dhrs11b.2 (Dehydrogenase/reductase SDR family member 11), Danio rerio

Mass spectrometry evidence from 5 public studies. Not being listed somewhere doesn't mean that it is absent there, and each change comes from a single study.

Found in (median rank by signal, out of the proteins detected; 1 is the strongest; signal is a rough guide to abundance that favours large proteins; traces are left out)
- liver  rank 140 of 3000 (2 studies, 71 to 210)
- gastrointestinal tract  rank 320 of 1700 (1 study)
- larva  rank 2300 of 6000 (1 study)
- larval trunk  rank 3100 of 6800 (1 study)